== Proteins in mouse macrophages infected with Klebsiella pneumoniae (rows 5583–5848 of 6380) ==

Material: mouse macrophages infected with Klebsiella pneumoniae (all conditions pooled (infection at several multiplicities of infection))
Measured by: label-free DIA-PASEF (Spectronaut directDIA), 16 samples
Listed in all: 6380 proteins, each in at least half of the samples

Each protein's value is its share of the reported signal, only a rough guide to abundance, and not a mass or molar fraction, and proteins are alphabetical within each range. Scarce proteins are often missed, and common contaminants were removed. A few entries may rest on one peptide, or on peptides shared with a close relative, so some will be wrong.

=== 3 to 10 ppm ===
gene	accession	protein_name	organism
2310022A10Rik	A0A087WRI8	Uncharacterized protein C19orf47 homolog	Mus musculus
2410002F23Rik	A0A087WSJ7	RIKEN cDNA 2410002F23 gene	Mus musculus
Aatk	Q80YE4	Serine/threonine-protein kinase LMTK1	Mus musculus
Acd	Q5EE38	Adrenocortical dysplasia protein	Mus musculus
Adam8	Q05910	Disintegrin and metalloproteinase domain-containing protein 8	Mus musculus
Adamts1	P97857	A disintegrin and metalloproteinase with thrombospondin motifs 1	Mus musculus
Ado	Q6PDY2	2-aminoethanethiol dioxygenase	Mus musculus
Aff4	Q9ESC8	AF4/FMR2 family member 4	Mus musculus
Akap9	Q70FJ1	A-kinase anchor protein 9	Mus musculus
Alg11	Q3TZM9	GDP-Man:Man(3)GlcNAc(2)-PP-Dol alpha-1,2-mannosyltransferase	Mus musculus
Amd2/Amd1	D3Z6H8	S-adenosylmethionine decarboxylase proenzyme 2	Mus musculus
Ano10	Q8BH79	Anoctamin-10	Mus musculus
Antxr2	Q6DFX2	Anthrax toxin receptor 2	Mus musculus
Arfgap3	Q9D8S3	ADP-ribosylation factor GTPase-activating protein 3	Mus musculus
Arhgap4	B1AUX5	Rho GTPase activating protein 4	Mus musculus
Armc8	Q9DBR3	Armadillo repeat-containing protein 8	Mus musculus
Arnt	P53762	Aryl hydrocarbon receptor nuclear translocator	Mus musculus
Aspm	Q8CJ27	Abnormal spindle-like microcephaly-associated protein homolog	Mus musculus
Ate1	Q9Z2A5	Arginyl-tRNA--protein transferase 1	Mus musculus
Atp12a	Q9Z1W8	Potassium-transporting ATPase alpha chain 2	Mus musculus
Atp2a3	Q64518	Sarcoplasmic/endoplasmic reticulum calcium ATPase 3	Mus musculus
Atp6ap2	Q9CYN9	Renin receptor	Mus musculus
Atp7b	Q64446	Copper-transporting ATPase 2	Mus musculus
Atp9b	P98195	Probable phospholipid-transporting ATPase IIB	Mus musculus
Bahd1	Q497V6	Bromo adjacent homology domain-containing 1 protein	Mus musculus
Bcap29	Q61334	B-cell receptor-associated protein 29	Mus musculus
Bcl2l13	P59017	Bcl-2-like protein 13	Mus musculus
Bet1	O35623	BET1 homolog	Mus musculus
Bicd1	Q8BR07	Protein bicaudal D homolog 1	Mus musculus
Bltp3b	A2RSJ4	Bridge-like lipid transfer protein family member 3B	Mus musculus
Btbd1	P58544	BTB/POZ domain-containing protein 1	Mus musculus
Btf3l4	Q9CQH7	Transcription factor BTF3 homolog 4	Mus musculus
Btg1	P62325	Protein BTG1	Mus musculus
Cant1	Q8VCF1	Soluble calcium-activated nucleotidase 1	Mus musculus
Capn5	O08688	Calpain-5	Mus musculus
Ccdc134	Q8C7V8	Coiled-coil domain-containing protein 134	Mus musculus
Ccl4	P14097	C-C motif chemokine 4	Mus musculus
Ccnb1	P24860	G2/mitotic-specific cyclin-B1	Mus musculus
Cd40	P27512	Tumor necrosis factor receptor superfamily member 5	Mus musculus
Cdca2	Q14B71	Cell division cycle-associated protein 2	Mus musculus
Cdkn2b	P55271	Cyclin-dependent kinase 4 inhibitor B	Mus musculus
Cdkn2d	Q60773	Cyclin-dependent kinase 4 inhibitor D	Mus musculus
Cep78	Q6IRU7	Centrosomal protein of 78 kDa	Mus musculus
Chd2	E9PZM4	Chromodomain-helicase-DNA-binding protein 2	Mus musculus
Ckap2	Q3V1H1	Cytoskeleton-associated protein 2	Mus musculus
Clec12a	Q504P2	C-type lectin domain family 12 member A	Mus musculus
Clec4e	Q9R0Q8	C-type lectin domain family 4 member E	Mus musculus
Cnnm4	Q69ZF7	Metal transporter CNNM4	Mus musculus
Cox11	Q6P8I6	Cytochrome c oxidase assembly protein COX11, mitochondrial	Mus musculus
Crybg3	A0A338P6N4	Beta-gamma crystallin domain containing 3	Mus musculus
Cwc25	Q9DBF7	Pre-mRNA-splicing factor CWC25 homolog	Mus musculus
Cwf19l2	Q8BG79	CWF19-like protein 2	Mus musculus
Dcaf6	Q9DC22	DDB1- and CUL4-associated factor 6	Mus musculus
deoC	A6T962	Deoxyribose-phosphate aldolase	Klebsiella pneumoniae
Dgkh	D3YXJ0	Diacylglycerol kinase eta	Mus musculus
Dhrs3	O88876	Short-chain dehydrogenase/reductase 3	Mus musculus
Dhx58	Q99J87	ATP-dependent RNA helicase DHX58	Mus musculus
Dnaaf4	Q8R368	Dynein axonemal assembly factor 4	Mus musculus
Dnajc5	P60904	DnaJ homolog subfamily C member 5	Mus musculus
Dph6	Q9CQ28	Diphthine--ammonia ligase	Mus musculus
Dtd2	Q8BHA3	D-aminoacyl-tRNA deacylase 2	Mus musculus
Dtl	Q3TLR7	Denticleless protein homolog	Mus musculus
Eif4e3	Q9DBB5	Eukaryotic translation initiation factor 4E type 3	Mus musculus
Eif4ebp2	P70445	Eukaryotic translation initiation factor 4E-binding protein 2	Mus musculus
Eme1	Q8BJW7	Structure-specific endonuclease subunit EME1	Mus musculus
Eola1	Q9D1F3	Protein EOLA1	Mus musculus
Ercc2	O08811	General transcription and DNA repair factor IIH helicase subunit XPD	Mus musculus
Ercc6	F8VPZ5	DNA excision repair protein ERCC-6	Mus musculus
Ergic3	Q9CQE7	Endoplasmic reticulum-Golgi intermediate compartment protein 3	Mus musculus
Espl1	P60330	Separin	Mus musculus
Extl2	Q9ES89	Exostosin-like 2	Mus musculus
Fam20b	Q8VCS3	Glycosaminoglycan xylosylkinase	Mus musculus
Fam98c	D3Z100	Family with sequence similarity 98, member C	Mus musculus
Fblim1	Q71FD7	Filamin-binding LIM protein 1	Mus musculus
Fndc3b	Q6NWW9	Fibronectin type III domain-containing protein 3B	Mus musculus
Frmd4a	Q8BIE6	FERM domain-containing protein 4A	Mus musculus
Fxn	O35943	Frataxin, mitochondrial	Mus musculus
Fzd7/Fzd2	Q61090	Frizzled-7	Mus musculus
Garre1	A0A0U1RNZ3	Granule associated Rac and RHOG effector 1	Mus musculus
Ggct	Q9D7X8	Gamma-glutamylcyclotransferase	Mus musculus
Ggcx	Q9QYC7	Vitamin K-dependent gamma-carboxylase	Mus musculus
Gigyf1	Q99MR1	GRB10-interacting GYF protein 1	Mus musculus
Glipr1	Q9CWG1	Glioma pathogenesis-related protein 1	Mus musculus
Glipr2	Q9CYL5	Golgi-associated plant pathogenesis-related protein 1	Mus musculus
Gm20441	G3UYJ7	glutathione transferase	Mus musculus
Gng5	Q80SZ7	Guanine nucleotide-binding protein G(I)/G(S)/G(O) subunit gamma-5	Mus musculus
Golim4	Q8BXA1	Golgi integral membrane protein 4	Mus musculus
Golt1b	Q9CR60	Vesicle transport protein GOT1B	Mus musculus
Gpam	Q61586	Glycerol-3-phosphate acyltransferase 1, mitochondrial	Mus musculus
Gpsm1	Q6IR34	G-protein-signaling modulator 1	Mus musculus
Gvin1	Q80SU7	Interferon-induced very large GTPase 1	Mus musculus
Gxylt1	Q3UHH8	Glucoside xylosyltransferase 1	Mus musculus
H2ac21	Q64522	Histone H2A type 2-B	Mus musculus
Hacd3	Q8K2C9	Very-long-chain (3R)-3-hydroxyacyl-CoA dehydratase 3	Mus musculus
Hagh	Q99KB8	Hydroxyacylglutathione hydrolase, mitochondrial	Mus musculus
Haus8	Q99L00	HAUS augmin-like complex subunit 8	Mus musculus
Hdac8	Q8VH37	Histone deacetylase 8	Mus musculus
Herc2	Q4U2R1	E3 ubiquitin-protein ligase HERC2	Mus musculus
Hmbox1	Q8BJA3	Homeobox-containing protein 1	Mus musculus
Ift140	E9PY46	Intraflagellar transport protein 140 homolog	Mus musculus
Ift20	Q61025	Intraflagellar transport protein 20 homolog	Mus musculus
Iftap	Q9CQI4	Intraflagellar transport-associated protein	Mus musculus
Igf2	P09535	Insulin-like growth factor 2	Mus musculus
Ikbip	Q9DBZ1	Inhibitor of nuclear factor kappa-B kinase-interacting protein	Mus musculus
Itm2b	O89051	Integral membrane protein 2B	Mus musculus
Jarid2	Q62315	Protein Jumonji	Mus musculus
Kank2	Q8BX02	KN motif and ankyrin repeat domain-containing protein 2	Mus musculus
Kansl3	A2RSY1	KAT8 regulatory NSL complex subunit 3	Mus musculus
Kiaa0513	Q8R0A7	Uncharacterized protein KIAA0513	Mus musculus
Kiaa2013	Q91X21	Uncharacterized protein KIAA2013	Mus musculus
Kifap3	P70188	Kinesin-associated protein 3	Mus musculus
Klc4	Q9DBS5	Kinesin light chain 4	Mus musculus
Klhl22	Q99JN2	Kelch-like protein 22	Mus musculus
Klhl7	Q8BUL5	Kelch-like protein 7	Mus musculus
Kmt2d	Q6PDK2	Histone-lysine N-methyltransferase 2D	Mus musculus
KPN_02263	A6TAR8	Pyosin/cloacin translocation domain-containing protein	Klebsiella pneumoniae
Krit1	Q6S5J6	Krev interaction trapped protein 1	Mus musculus
Krtcap2	Q5RL79	Dolichyl-diphosphooligosaccharide--protein glycosyltransferase subunit KCP2	Mus musculus
Ldb1	P70662	LIM domain-binding protein 1	Mus musculus
Ldlrap1	Q8C142	Low density lipoprotein receptor adapter protein 1	Mus musculus
Limd2	Q8BGB5	LIM domain-containing protein 2	Mus musculus
Lipt2	Q9D009	Octanoyl-[acyl-carrier-protein]:protein N-octanoyltransferase LIPT2, mitochondrial	Mus musculus
Lnx2	Q91XL2	Ligand of Numb protein X 2	Mus musculus
Lrmda	Q9D9B4	Leucine-rich melanocyte differentiation-associated protein	Mus musculus
Lrrk2	Q5S006	Leucine-rich repeat serine/threonine-protein kinase 2	Mus musculus
Mapk1ip1l	Q8BH93	MAPK-interacting and spindle-stabilizing protein-like	Mus musculus
Mapk7	Q9WVS8	Mitogen-activated protein kinase 7	Mus musculus
Mapkap1	Q8BKH7	Target of rapamycin complex 2 subunit MAPKAP1	Mus musculus
Mark3	Q03141	MAP/microtubule affinity-regulating kinase 3	Mus musculus
Mcoln1	Q99J21	Mucolipin-1	Mus musculus
Mcur1	Q9CXD6	Mitochondrial calcium uniporter regulator 1	Mus musculus
Mecp2	Q9Z2D6	Methyl-CpG-binding protein 2	Mus musculus
Mettl17	Q3U2U7	Ribosome assembly protein METTL17, mitochondrial	Mus musculus
Mga	A2AWL7	MAX gene-associated protein	Mus musculus
Mgst3	Q9CPU4	Glutathione S-transferase 3, mitochondrial	Mus musculus
Mif4gd	Q3UBZ5	MIF4G domain-containing protein	Mus musculus
Mllt11	P97783	Protein AF1q	Mus musculus
Mlxip	Q2VPU4	MLX-interacting protein	Mus musculus
Mocs1	Q5RKZ7	Molybdenum cofactor biosynthesis protein 1	Mus musculus
Mrpl52	Q9D0Y8	Large ribosomal subunit protein mL52	Mus musculus
Mrps31	Q61733	Small ribosomal subunit protein mS31	Mus musculus
Msantd2	Q6NZR2	Myb/SANT-like DNA-binding domain-containing protein 2	Mus musculus
Msl2	Q69ZF8	E3 ubiquitin-protein ligase MSL2	Mus musculus
Msra	Q9D6Y7	Mitochondrial peptide methionine sulfoxide reductase	Mus musculus
Msrb2	Q78J03	Methionine-R-sulfoxide reductase B2, mitochondrial	Mus musculus
Mt1	P02802	Metallothionein-1	Mus musculus
Mt2	P02798	Metallothionein-2	Mus musculus
Mterf3	Q8R3J4	Transcription termination factor 3, mitochondrial	Mus musculus
Mtg1	Q8R2R6	Mitochondrial ribosome-associated GTPase 1	Mus musculus
Mzt1	Q8BUR9	Mitotic-spindle organizing protein 1	Mus musculus
Narf	Q9CYQ7	Nuclear prelamin A recognition factor	Mus musculus
Nasp	Q99MD9	Nuclear autoantigenic sperm protein	Mus musculus
Nde1	Q9CZA6	Nuclear distribution protein nudE homolog 1	Mus musculus
Ndufb11	O09111	NADH dehydrogenase [ubiquinone] 1 beta subcomplex subunit 11, mitochondrial	Mus musculus
Ndufs5	Q99LY9	NADH dehydrogenase [ubiquinone] iron-sulfur protein 5	Mus musculus
Nepro	Q8R2U2	Nucleolus and neural progenitor protein	Mus musculus
Nom1	Q3UFM5	Nucleolar MIF4G domain-containing protein 1	Mus musculus
Nopchap1	Q9CX66	NOP protein chaperone 1	Mus musculus
Nsd1	O88491	Histone-lysine N-methyltransferase, H3 lysine-36 specific	Mus musculus
Osbpl2	Q8BX94	Oxysterol-binding protein-related protein 2	Mus musculus
Pcf11	G3X9Z4	Pre-mRNA cleavage complex 2 protein Pcf11	Mus musculus
Pdp1	Q3UV70	[Pyruvate dehydrogenase [acetyl-transferring]]-phosphatase 1, mitochondrial	Mus musculus
Pdss1	Q33DR2	All trans-polyprenyl-diphosphate synthase PDSS1	Mus musculus
Pex16	Q91XC9	Peroxisomal membrane protein PEX16	Mus musculus
Pfkfb2	P70265	6-phosphofructo-2-kinase/fructose-2,6-bisphosphatase 2	Mus musculus
Pgpep1	Q9ESW8	Pyroglutamyl-peptidase 1	Mus musculus
Pi4k2b	Q8CBQ5	Phosphatidylinositol 4-kinase type 2-beta	Mus musculus
Pik3ca	P42337	Phosphatidylinositol 4,5-bisphosphate 3-kinase catalytic subunit alpha isoform	Mus musculus
Pin1rt1	Q3ULQ2	Peptidyl-prolyl cis-trans isomerase	Mus musculus
Plxdc1	Q91ZV7	Plexin domain-containing protein 1	Mus musculus
Pol	P10400	Retrovirus-related Pol polyprotein	Mus musculus
Polr1h	Q791N7	DNA-directed RNA polymerase I subunit RPA12	Mus musculus
Polr2j	O08740	DNA-directed RNA polymerase II subunit RPB11	Mus musculus
Polr3gl	Q8R0C0	DNA-directed RNA polymerase III subunit RPC7-like	Mus musculus
Prelid3b	Q9CYY7	PRELI domain containing protein 3B	Mus musculus
Prkch	P23298	Protein kinase C eta type	Mus musculus
Prorp	Q8JZY4	Mitochondrial ribonuclease P catalytic subunit	Mus musculus
Prr11	Q8BHE0	Proline-rich protein 11	Mus musculus
Pusl1	A2ADA5	tRNA pseudouridine synthase-like 1	Mus musculus
Pygm	Q9WUB3	Glycogen phosphorylase, muscle form	Mus musculus
Q3TEI4	Q3TEI4	Uncharacterized protein C15orf39 homolog	Mus musculus
Q5EBG8	Q5EBG8	Uncharacterized protein C1orf50 homolog	Mus musculus
Q922M7	Q922M7	Ashwin	Mus musculus
Rab24	P35290	Ras-related protein Rab-24	Mus musculus
Rab43	Q8CG50	Ras-related protein Rab-43	Mus musculus
Rai14	Q9EP71	Ankycorbin	Mus musculus
Rapgef6	A0A5F8MPT3	Rap guanine nucleotide exchange factor (GEF) 6	Mus musculus
Rb1	P13405	Retinoblastoma-associated protein	Mus musculus
Rcbtb1	Q6NXM2	RCC1 and BTB domain-containing protein 1	Mus musculus
Rere	Q80TZ9	Arginine-glutamic acid dipeptide repeats protein	Mus musculus
Rexo1	Q7TT28	RNA exonuclease 1 homolog	Mus musculus
Rgs3	Q9DC04	Regulator of G-protein signaling 3	Mus musculus
Rin3	P59729	Ras and Rab interactor 3	Mus musculus
Rnf166	Q3U9F6	E3 ubiquitin-protein ligase RNF166	Mus musculus
Romo1	P60603	Reactive oxygen species modulator 1	Mus musculus
rplP	A6TEW5	Large ribosomal subunit protein uL16	Klebsiella pneumoniae
Rpp25l	Q99JH1	Ribonuclease P protein subunit p25-like protein	Mus musculus
rpsA	A6T703	30S ribosomal protein S1	Klebsiella pneumoniae
rpsI	A6TEN8	Small ribosomal subunit protein uS9	Klebsiella pneumoniae
rpsJ	A6TEX3	Small ribosomal subunit protein uS10	Klebsiella pneumoniae
Sacs	Q9JLC8	Sacsin	Mus musculus
Scaf1	Q5U4C3	Splicing factor, arginine/serine-rich 19	Mus musculus
Scrn3	Q3TMH2	Secernin-3	Mus musculus
Sec11a	Q9R0P6	Signal peptidase complex catalytic subunit SEC11A	Mus musculus
Senp8	Q9D2Z4	Sentrin-specific protease 8	Mus musculus
Sh3bp5l	Q99LH9	SH3 domain-binding protein 5-like	Mus musculus
Skil	Q60665	Ski-like protein	Mus musculus
Slc25a19	Q9DAM5	Mitochondrial thiamine pyrophosphate carrier	Mus musculus
Slc28a2	O88627	Sodium/nucleoside cotransporter 2	Mus musculus
Slc38a10	Q5I012	Solute carrier family 38 member 10	Mus musculus
Slc38a2	Q8CFE6	Sodium-coupled neutral amino acid symporter 2	Mus musculus
Smap	Q9R0P4	Small acidic protein	Mus musculus
Smpd2	O70572	Sphingomyelin phosphodiesterase 2	Mus musculus
Sppl2a	Q9JJF9	Signal peptide peptidase-like 2A	Mus musculus
Spred1	Q924S8	Sprouty-related, EVH1 domain-containing protein 1	Mus musculus
Spryd3	E9Q9B3	SPRY domain containing 3	Mus musculus
Srsf4	Q8VE97	Serine/arginine-rich splicing factor 4	Mus musculus
Ssbp1	Q8R2K3	Single-stranded DNA-binding protein	Mus musculus
Stard4	Q99JV5	StAR-related lipid transfer protein 4	Mus musculus
Stk11	Q9WTK7	Serine/threonine-protein kinase STK11	Mus musculus
Surf1	P09925	Surfeit locus protein 1	Mus musculus
Taf1b	P97358	TATA box-binding protein-associated factor RNA polymerase I subunit B	Mus musculus
Taf4	A0A2I3BPN6	TATA-box binding protein associated factor 4	Mus musculus
Taf8	Q9EQH4	Transcription initiation factor TFIID subunit 8	Mus musculus
Tbc1d1	Q60949	TBC1 domain family member 1	Mus musculus
Tbc1d8b	A3KGB4	TBC1 domain family member 8B	Mus musculus
Tcp11l2	Q8K1H7	T-complex protein 11-like protein 2	Mus musculus
Tecrl	Q8BFZ1	Trans-2,3-enoyl-CoA reductase-like	Mus musculus
Terf2ip	Q91VL8	Telomeric repeat-binding factor 2-interacting protein 1	Mus musculus
Tfcp2	Q9ERA0	Alpha-globin transcription factor CP2	Mus musculus
Tfeb	Q9R210	Transcription factor EB	Mus musculus
Tgfb1	P04202	Transforming growth factor beta-1 proprotein	Mus musculus
Thbd	P15306	Thrombomodulin	Mus musculus
Them4	Q3UUI3	Acyl-coenzyme A thioesterase THEM4	Mus musculus
Tlk2	B1ASU9	non-specific serine/threonine protein kinase	Mus musculus
Tlr9	Q9EQU3	Toll-like receptor 9	Mus musculus
Tm7sf3	Q9CRG1	Transmembrane 7 superfamily member 3	Mus musculus
Tmed2	Q9R0Q3	Transmembrane emp24 domain-containing protein 2	Mus musculus
Tmem115	Q9WUH1	Transmembrane protein 115	Mus musculus
Tmem120a	Q8C1E7	Transmembrane protein 120A	Mus musculus
Tnpo2	Q99LG2	Transportin-2	Mus musculus
Tnrc6a	Q3UHK8	Trinucleotide repeat-containing gene 6A protein	Mus musculus
Tns2	A0A2R8VHQ0	Tensin 2	Mus musculus
Tprg1l	Q9DBS2	Tumor protein p63-regulated gene 1-like protein	Mus musculus
Trim24	Q64127	Transcription intermediary factor 1-alpha	Mus musculus
Trim35	Q8C006	E3 ubiquitin-protein ligase TRIM35	Mus musculus
Tsen15	Q8R3W5	tRNA-splicing endonuclease subunit Sen15	Mus musculus
Ttc21b	Q0HA38	Tetratricopeptide repeat protein 21B	Mus musculus
Tulp3	O88413	Tubby-related protein 3	Mus musculus
Uaca	Q8CGB3	Uveal autoantigen with coiled-coil domains and ankyrin repeats	Mus musculus
Ube2j1	Q9JJZ4	Ubiquitin-conjugating enzyme E2 J1	Mus musculus
Uimc1	Q5U5Q9	BRCA1-A complex subunit RAP80	Mus musculus
Unc119	Q9Z2R6	Protein unc-119 homolog A	Mus musculus
Unk	Q8BL48	RING finger protein unkempt homolog	Mus musculus
Usp34	Q6ZQ93	Ubiquitin carboxyl-terminal hydrolase 34	Mus musculus
Usp46/Usp12	P62069	Ubiquitin carboxyl-terminal hydrolase 46	Mus musculus
Uxs1	Q91XL3	UDP-glucuronic acid decarboxylase 1	Mus musculus
Vezf1	Q5SXC4	Vascular endothelial zinc finger 1	Mus musculus
Vps37c	Q8R105	Vacuolar protein sorting-associated protein 37C	Mus musculus
Wdr20	Q3UWE6	WD repeat-containing protein 20	Mus musculus
Whr1	Q9JHN8	Winged helix repair factor 1	Mus musculus
Wwox	Q91WL8	WW domain-containing oxidoreductase	Mus musculus
Zbtb21	E9Q3R9	Zinc finger and BTB domain containing 21	Mus musculus
Zc3h8	Q9JJ48	Zinc finger CCCH domain-containing protein 8	Mus musculus
Zfand2b	Q91X58	AN1-type zinc finger protein 2B	Mus musculus
Zrsr2/Zrsr2-ps1	Q62377	U2 small nuclear ribonucleoprotein auxiliary factor 35 kDa subunit-related protein 2	Mus musculus